**Os03g0807700, Os03g0807700 protein, Oryza sativa [A3ANV4]**

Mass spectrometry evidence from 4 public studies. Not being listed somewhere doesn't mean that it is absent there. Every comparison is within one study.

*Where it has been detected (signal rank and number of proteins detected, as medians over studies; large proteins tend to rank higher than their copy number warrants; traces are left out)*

  leaf [no. 1400 of 7700 (2 studies, 850 to 1900)]
  cultured cells [no. 780 of 1900 (1 study)]
  seed [no. 2000 of 6000 (1 study)]
  seedling [no. 1900 of 4200 (1 study)]